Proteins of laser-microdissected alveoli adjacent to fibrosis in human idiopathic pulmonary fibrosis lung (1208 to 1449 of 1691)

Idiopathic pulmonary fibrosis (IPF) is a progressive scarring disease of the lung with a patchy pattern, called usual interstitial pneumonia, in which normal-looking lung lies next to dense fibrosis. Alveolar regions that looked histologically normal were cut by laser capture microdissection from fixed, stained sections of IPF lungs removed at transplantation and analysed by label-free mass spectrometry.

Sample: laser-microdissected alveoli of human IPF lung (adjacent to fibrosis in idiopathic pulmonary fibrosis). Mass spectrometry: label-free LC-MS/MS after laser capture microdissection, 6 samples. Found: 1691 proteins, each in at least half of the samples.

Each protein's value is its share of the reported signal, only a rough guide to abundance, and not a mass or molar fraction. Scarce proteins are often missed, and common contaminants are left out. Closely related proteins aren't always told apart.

Metastasis-associated protein MTA2 (MTA2): 78 ppm, found in 5 of 6; Lanosterol synthase (LSS): 77 ppm; Heat shock protein 105 kDa (HSPH1): 77 ppm, found in 5 of 6; Constitutive coactivator of PPAR-gamma-like protein 1 (FAM120A): 77 ppm, found in 5 of 6; Ribosomal protein S6 kinase alpha-3 (RPS6KA3): 77 ppm; Polyunsaturated fatty acid 5-lipoxygenase (ALOX5): 77 ppm; Atlastin-3 (ATL3): 77 ppm, found in 5 of 6; Plasma membrane calcium-transporting ATPase 4 (ATP2B4/ATP2B3): 77 ppm, found in 5 of 6; Glyoxalase domain-containing protein 4 (GLOD4): 77 ppm, found in 5 of 6; Fructose-bisphosphate aldolase C (ALDOC): 77 ppm, found in 5 of 6; Ceramide synthase 2 (CERS2): 76 ppm, found in 5 of 6; Tenascin (TNC): 76 ppm; Perforin-1 (PRF1): 76 ppm; Cytochrome c oxidase subunit 6B1 (COX6B1): 76 ppm, found in 3 of 6; C-terminal-binding protein 2 (CTBP2): 76 ppm, found in 5 of 6; SUMO-conjugating enzyme UBC9 (UBE2I): 75 ppm, found in 3 of 6; Heat shock 70 kDa protein 4 (HSPA4): 75 ppm; Signal transducer and activator of transcription 1-alpha/beta (STAT1): 75 ppm; Alkaline phosphatase, tissue-nonspecific isozyme (ALPL): 75 ppm, found in 5 of 6; Apoptosis regulator BAX (BAX): 75 ppm, found in 4 of 6; Protein phosphatase 1 regulatory subunit 7 (PPP1R7): 75 ppm; Dynactin subunit 3 (DCTN3): 75 ppm, found in 4 of 6; Epidermal growth factor receptor substrate 15-like 1 (EPS15L1): 74 ppm, found in 5 of 6; Argininosuccinate lyase (ASL): 74 ppm, found in 5 of 6; Nidogen-2 (NID2): 74 ppm.
Pigment epithelium-derived factor (SERPINF1): 74 ppm; Fibulin-2 (FBLN2): 74 ppm; Mucin-1 (MUC1): 73 ppm, found in 4 of 6; Ras-related protein Rab-8A (RAB8A): 73 ppm, found in 4 of 6; Serine/arginine-rich splicing factor 9 (SRSF9): 73 ppm, found in 4 of 6; Cytochrome c1, heme protein, mitochondrial (CYC1): 73 ppm; Protein LYRIC (MTDH): 73 ppm, found in 3 of 6; Glutathione S-transferase theta-1 (GSTT1): 73 ppm; Delta(14)-sterol reductase LBR (LBR): 73 ppm; Unconventional myosin-Id (MYO1D): 73 ppm; Nucleolysin TIAR (TIAL1/TIA1): 73 ppm, found in 4 of 6; Sciellin (SCEL): 73 ppm; Microsomal glutathione S-transferase 1 (MGST1): 72 ppm, found in 4 of 6; Protein THEM6 (THEM6): 72 ppm, found in 4 of 6; PDZ and LIM domain protein 7 (PDLIM7): 72 ppm, found in 4 of 6; Epidermal growth factor receptor kinase substrate 8-like protein 2 (EPS8L2): 72 ppm; Tubulin-folding cofactor B (TBCB): 71 ppm, found in 5 of 6; Estradiol 17-beta-dehydrogenase 11 (HSD17B11): 71 ppm; Protein transport protein Sec24C (SEC24C): 71 ppm, found in 5 of 6; Glutathione S-transferase Mu 3 (GSTM3): 71 ppm, found in 4 of 6; Apoptotic chromatin condensation inducer in the nucleus (ACIN1): 71 ppm, found in 5 of 6; Bleomycin hydrolase (BLMH): 71 ppm; Complement component C8 gamma chain (C8G): 71 ppm, found in 5 of 6; Eukaryotic translation initiation factor 3 subunit D (EIF3D): 71 ppm, found in 4 of 6; Basigin (BSG): 71 ppm, found in 3 of 6.
Filamin-C (FLNC): 71 ppm; Complement C1q subcomponent subunit C (C1QC): 71 ppm, found in 5 of 6; Retinol-binding protein 4 (RBP4): 71 ppm, found in 5 of 6; NADH dehydrogenase [ubiquinone] 1 beta subcomplex subunit 4 (NDUFB4): 71 ppm, found in 3 of 6; Leucine--tRNA ligase, cytoplasmic (LARS1): 70 ppm; Sideroflexin-1 (SFXN1): 70 ppm, found in 4 of 6; Agrin (AGRN): 70 ppm; Ras-related protein Rab-18 (RAB18): 70 ppm, found in 5 of 6; LRP chaperone MESD (MESD): 70 ppm, found in 3 of 6; V-type proton ATPase subunit C 1 (ATP6V1C1): 70 ppm; Golgi apparatus protein 1 (GLG1): 70 ppm, found in 4 of 6; Dysferlin (DYSF): 69 ppm; Lymphocyte-specific protein 1 (LSP1): 69 ppm, found in 5 of 6; Short-chain specific acyl-CoA dehydrogenase, mitochondrial (ACADS): 69 ppm, found in 5 of 6; Programmed cell death protein 5 (PDCD5): 69 ppm, found in 4 of 6; Ras-related protein Rab-5B (RAB5B): 69 ppm, found in 3 of 6; Transcription elongation regulator 1 (TCERG1): 69 ppm, found in 5 of 6; RNA-binding protein 14 (RBM14): 69 ppm, found in 5 of 6; Ankyrin-1 (ANK1): 69 ppm, found in 5 of 6; 26S proteasome non-ATPase regulatory subunit 12 (PSMD12): 69 ppm, found in 5 of 6; Eosinophil peroxidase (EPX): 68 ppm, found in 4 of 6; Inorganic pyrophosphatase 2, mitochondrial (PPA2): 68 ppm, found in 5 of 6; Transcription factor p65 (RELA): 68 ppm; Protein lin-7 homolog C (LIN7C/LIN7A): 68 ppm, found in 4 of 6; Glia maturation factor gamma (GMFG): 68 ppm, found in 4 of 6.
Prothrombin (F2): 68 ppm, found in 5 of 6; Heme oxygenase 1 (HMOX1): 68 ppm; Hematopoietic lineage cell-specific protein (HCLS1): 68 ppm; LIM and calponin homology domains-containing protein 1 (LIMCH1): 67 ppm; NADH dehydrogenase [ubiquinone] flavoprotein 2, mitochondrial (NDUFV2): 67 ppm, found in 4 of 6; Abl interactor 1 (ABI1): 67 ppm, found in 4 of 6; Inverted formin-2 (INF2): 67 ppm; 28 kDa heat- and acid-stable phosphoprotein (PDAP1): 67 ppm; Protein Niban 1 (NIBAN1): 67 ppm, found in 4 of 6; Ubiquitin carboxyl-terminal hydrolase 14 (USP14): 67 ppm; Thrombospondin-1 (THBS1): 67 ppm, found in 5 of 6; Polyadenylate-binding protein 2 (PABPN1): 67 ppm, found in 3 of 6; Calcium uniporter protein, mitochondrial (MCU): 67 ppm, found in 4 of 6; Drebrin (DBN1): 67 ppm; HLA class I histocompatibility antigen, C alpha chain (HLA-C): 66 ppm, found in 3 of 6; Sterol 26-hydroxylase, mitochondrial (CYP27A1): 66 ppm; Glutamine--fructose-6-phosphate aminotransferase [isomerizing] 1 (GFPT1): 66 ppm; Complement factor B (CFB): 66 ppm; Carnitine O-palmitoyltransferase 1, liver isoform (CPT1A): 66 ppm; COP9 signalosome complex subunit 7a (COPS7A): 66 ppm; Rho-related GTP-binding protein RhoG (RHOG): 66 ppm, found in 4 of 6; Apoptosis inhibitor 5 (API5): 65 ppm, found in 5 of 6; Polymeric immunoglobulin receptor (PIGR): 65 ppm, found in 4 of 6; Long-chain-fatty-acid--CoA ligase 5 (ACSL5): 65 ppm; U6 snRNA-associated Sm-like protein LSm6 (LSM6): 65 ppm, found in 4 of 6.
Charged multivesicular body protein 4b (CHMP4B): 64 ppm, found in 4 of 6; Aquaporin-1 (AQP1): 64 ppm, found in 5 of 6; Vitamin D-binding protein (GC): 64 ppm; Aspartyl/asparaginyl beta-hydroxylase (ASPH): 64 ppm, found in 4 of 6; EH domain-containing protein 3 (EHD3): 64 ppm, found in 4 of 6; Apolipoprotein A-II (APOA2): 64 ppm; Complement component 1 Q subcomponent-binding protein, mitochondrial (C1QBP): 64 ppm, found in 4 of 6; FERM, ARHGEF and pleckstrin domain-containing protein 1 (FARP1): 64 ppm; Large proline-rich protein BAG6 (BAG6): 63 ppm, found in 5 of 6; Protein phosphatase 1 regulatory subunit 12A (PPP1R12A): 63 ppm, found in 5 of 6; Probable ATP-dependent RNA helicase DDX46 (DDX46): 63 ppm; Serine/arginine repetitive matrix protein 2 (SRRM2): 63 ppm, found in 5 of 6; DCC-interacting protein 13-alpha (APPL1): 63 ppm, found in 5 of 6; Intermembrane lipid transfer protein VPS13C (VPS13C): 63 ppm; Cytochrome c oxidase subunit NDUFA4 (NDUFA4): 62 ppm, found in 3 of 6; cGMP-dependent protein kinase 1 (PRKG1): 62 ppm; Sorting nexin-12 (SNX12): 62 ppm, found in 4 of 6; Plasminogen (PLG): 62 ppm; NADH dehydrogenase [ubiquinone] 1 alpha subcomplex subunit 9, mitochondrial (NDUFA9): 62 ppm, found in 4 of 6; RNA-binding protein 25 (RBM25): 62 ppm, found in 4 of 6; Far upstream element-binding protein 3 (FUBP3): 62 ppm, found in 4 of 6; Medium-chain acyl-CoA ligase ACSF2, mitochondrial (ACSF2): 61 ppm, found in 5 of 6; Protein canopy homolog 2 (CNPY2): 61 ppm, found in 5 of 6; CD63 antigen (CD63): 61 ppm, found in 3 of 6; Dynamin-1-like protein (DNM1L): 61 ppm, found in 5 of 6.
Protein 4.2 (EPB42): 61 ppm, found in 5 of 6; Mannose-1-phosphate guanylyltransferase regulatory subunit alpha (GMPPA): 61 ppm, found in 5 of 6; Spectrin alpha chain, erythrocytic 1 (SPTA1): 61 ppm; Ras-related protein Ral-B (RALB): 60 ppm, found in 3 of 6; DDRGK domain-containing protein 1 (DDRGK1): 60 ppm, found in 3 of 6; Complement C1s subcomponent (C1S): 60 ppm, found in 5 of 6; Tyrosine--tRNA ligase, cytoplasmic (YARS1): 60 ppm, found in 5 of 6; Protocadherin-1 (PCDH1): 60 ppm, found in 5 of 6; High mobility group nucleosome-binding domain-containing protein 4 (HMGN4): 60 ppm, found in 3 of 6; Junctional adhesion molecule A (F11R): 60 ppm, found in 3 of 6; Calpastatin (CAST): 59 ppm, found in 3 of 6; Extracellular matrix protein 1 (ECM1): 59 ppm; Signal transducer and activator of transcription 6 (STAT6): 59 ppm, found in 5 of 6; GTPase NRas (NRAS/KRAS/HRAS): 59 ppm, found in 4 of 6; Tartrate-resistant acid phosphatase type 5 (ACP5): 59 ppm, found in 4 of 6; Mitochondrial amidoxime reducing component 2 (MTARC2): 59 ppm, found in 4 of 6; Syntaxin-11 (STX11): 59 ppm, found in 5 of 6; Protein SON (SON): 59 ppm, found in 5 of 6; Beta-2-syntrophin (SNTB2): 59 ppm, found in 5 of 6; Integrin alpha-V (ITGAV): 59 ppm, found in 5 of 6; Bifunctional phosphoribosylaminoimidazole carboxylase/phosphoribosylaminoimidazole succinocarboxamide synthetase (PAICS): 58 ppm, found in 4 of 6; NADH dehydrogenase [ubiquinone] 1 alpha subcomplex subunit 6 (NDUFA6): 58 ppm, found in 4 of 6; Serine/threonine-protein phosphatase 2A 55 kDa regulatory subunit B alpha isoform (PPP2R2A): 57 ppm, found in 5 of 6; Eukaryotic translation initiation factor 5 (EIF5): 57 ppm, found in 4 of 6; Thyroid hormone receptor-associated protein 3 (THRAP3): 57 ppm, found in 4 of 6.
Hippocalcin-like protein 1 (HPCAL1/HPCA): 57 ppm, found in 5 of 6; Importin-7 (IPO7): 57 ppm, found in 4 of 6; Solute carrier organic anion transporter family member 2A1 (SLCO2A1): 57 ppm, found in 5 of 6; Hepatocyte growth factor-regulated tyrosine kinase substrate (HGS): 57 ppm, found in 4 of 6; Delta-1-pyrroline-5-carboxylate synthase (ALDH18A1): 56 ppm; Calponin-2 (CNN2): 56 ppm, found in 3 of 6; Quinone oxidoreductase PIG3 (TP53I3): 56 ppm, found in 4 of 6; Ras-related protein R-Ras2 (RRAS2): 56 ppm, found in 5 of 6; 2',3'-cyclic-nucleotide 3'-phosphodiesterase (CNP): 56 ppm; Retinol dehydrogenase 11 (RDH11): 55 ppm, found in 4 of 6; Secretory carrier-associated membrane protein 3 (SCAMP3): 55 ppm, found in 3 of 6; Plakophilin-1 (PKP1): 55 ppm; Synaptobrevin homolog YKT6 (YKT6): 55 ppm, found in 4 of 6; 3-hydroxyisobutyryl-CoA hydrolase, mitochondrial (HIBCH): 55 ppm, found in 4 of 6; Caveolin-2 (CAV2): 54 ppm, found in 3 of 6; Ubiquitin-like protein NEDD8 (NEDD8): 54 ppm, found in 4 of 6; Glycogenin-1 (GYG1): 54 ppm, found in 4 of 6; Complement factor H (CFH): 54 ppm; Paralemmin-1 (PALM): 54 ppm, found in 5 of 6; Rho GTPase-activating protein 4 (ARHGAP4): 54 ppm, found in 3 of 6; Rho guanine nucleotide exchange factor 1 (ARHGEF1): 54 ppm, found in 5 of 6; Signal recognition particle subunit SRP68 (SRP68): 54 ppm; Protein kinase C delta type (PRKCD): 53 ppm, found in 5 of 6; Protein mab-21-like 4 (MAB21L4): 53 ppm, found in 5 of 6; CDK5 regulatory subunit-associated protein 3 (CDK5RAP3): 53 ppm, found in 4 of 6.
C-Jun-amino-terminal kinase-interacting protein 4 (SPAG9/MAPK8IP3): 53 ppm, found in 3 of 6; Signal recognition particle subunit SRP72 (SRP72): 53 ppm, found in 4 of 6; Laminin subunit alpha-3 (LAMA3): 53 ppm; LEM domain-containing protein 2 (LEMD2): 53 ppm; Translocating chain-associated membrane protein 1 (TRAM1): 53 ppm, found in 3 of 6; BUB3-interacting and GLEBS motif-containing protein ZNF207 (ZNF207): 53 ppm, found in 4 of 6; Alkyldihydroxyacetonephosphate synthase, peroxisomal (AGPS): 52 ppm, found in 3 of 6; Cell surface hyaluronidase CEMIP2 (CEMIP2): 52 ppm, found in 5 of 6; Eukaryotic translation initiation factor 4 gamma 2 (EIF4G2): 52 ppm; ATP-dependent RNA helicase DDX19A (DDX19A/DDX19B): 52 ppm, found in 4 of 6; Amino acid transporter heavy chain SLC3A2 (SLC3A2): 52 ppm, found in 5 of 6; NADP-dependent malic enzyme (ME1): 52 ppm, found in 4 of 6; Septin-8 (SEPTIN8): 52 ppm; Serrate RNA effector molecule homolog (SRRT): 52 ppm, found in 4 of 6; Syntaxin-binding protein 3 (STXBP3): 52 ppm, found in 5 of 6; Tyrosine-protein kinase CSK (CSK): 52 ppm, found in 5 of 6; Ubiquitin carboxyl-terminal hydrolase 9X (USP9X): 52 ppm, found in 5 of 6; Heparin cofactor 2 (SERPIND1): 52 ppm; Alpha-crystallin B chain (CRYAB): 52 ppm, found in 4 of 6; Ras-related protein Rab-5A (RAB5A): 51 ppm, found in 3 of 6; Electrogenic aspartate/glutamate antiporter SLC25A12, mitochondrial (SLC25A12): 51 ppm; Succinate dehydrogenase [ubiquinone] iron-sulfur subunit, mitochondrial (SDHB): 51 ppm, found in 5 of 6; Neutrophil cytosol factor 2 (NCF2): 51 ppm, found in 4 of 6; Nuclear migration protein nudC (NUDC): 51 ppm; Golgi resident protein GCP60 (ACBD3): 51 ppm, found in 4 of 6.
Sialate O-acetylesterase (SIAE): 51 ppm, found in 3 of 6; Protein RER1 (RER1): 50 ppm, found in 3 of 6; Unconventional myosin-XVIIIa (MYO18A): 50 ppm, found in 4 of 6; Coiled-coil and C2 domain-containing protein 1A (CC2D1A): 50 ppm, found in 4 of 6; DNA-directed RNA polymerase II subunit RPB2 (POLR2B): 50 ppm, found in 5 of 6; Guanylate-binding protein 1 (GBP1): 50 ppm, found in 5 of 6; Unconventional myosin-VI (MYO6): 50 ppm, found in 4 of 6; Retinol dehydrogenase 14 (RDH14): 50 ppm, found in 5 of 6; Glutathione S-transferase A1 (GSTA1/GSTA2/GSTA3): 50 ppm, found in 3 of 6; NADPH:adrenodoxin oxidoreductase, mitochondrial (FDXR): 50 ppm; 26S proteasome non-ATPase regulatory subunit 7 (PSMD7): 49 ppm; Structural maintenance of chromosomes protein 1A (SMC1A): 49 ppm, found in 4 of 6; AP-3 complex subunit delta-1 (AP3D1): 49 ppm, found in 4 of 6; Complement component C7 (C7): 49 ppm, found in 4 of 6; Xaa-Pro dipeptidase (PEPD): 49 ppm, found in 3 of 6; Dolichol-phosphate mannosyltransferase subunit 1 (DPM1): 49 ppm, found in 4 of 6; Cation-independent mannose-6-phosphate receptor (IGF2R): 49 ppm; Vacuolar protein sorting-associated protein 4B (VPS4B): 49 ppm, found in 5 of 6; Target of Myb1 membrane trafficking protein (TOM1): 49 ppm, found in 4 of 6; Pro-interleukin-16 (IL16): 49 ppm, found in 3 of 6; U4/U6 small nuclear ribonucleoprotein Prp31 (PRPF31): 49 ppm; Ras-related protein Rab-35 (RAB35): 49 ppm, found in 4 of 6; SUMO-activating enzyme subunit 1 (SAE1): 49 ppm, found in 4 of 6; TAR DNA-binding protein 43 (TARDBP): 49 ppm, found in 3 of 6; Huntingtin-interacting protein 1 (HIP1): 49 ppm.
Actin-related protein 2/3 complex subunit 1A (ARPC1A): 48 ppm, found in 4 of 6; Prefoldin subunit 2 (PFDN2): 48 ppm, found in 5 of 6; Glucosamine-6-phosphate deaminase 1 (GNPDA1): 48 ppm, found in 4 of 6; Beta-galactosidase (GLB1): 48 ppm; ADP-ribosylhydrolase ARH3 (ADPRS): 47 ppm; Prostaglandin F2 receptor negative regulator (PTGFRN): 47 ppm, found in 5 of 6; Ras-related GTP-binding protein C (RRAGC/RRAGD): 47 ppm, found in 5 of 6; Protein unc-45 homolog A (UNC45A): 47 ppm, found in 4 of 6; Clathrin interactor 1 (CLINT1): 47 ppm, found in 4 of 6; Prostaglandin reductase 1 (PTGR1): 47 ppm, found in 3 of 6; Histone H2B type 1-A (H2BC1): 47 ppm, found in 3 of 6; Phenylalanine--tRNA ligase alpha subunit (FARSA): 47 ppm, found in 4 of 6; Mitochondrial Rho GTPase 1 (RHOT1): 47 ppm, found in 3 of 6; Vacuolar protein sorting-associated protein 18 homolog (VPS18): 47 ppm, found in 5 of 6; AH receptor-interacting protein (AIP): 46 ppm, found in 3 of 6; Twinfilin-1 (TWF1): 46 ppm, found in 4 of 6; Serine/threonine-protein kinase MRCK beta (CDC42BPB/CDC42BPA): 46 ppm, found in 5 of 6.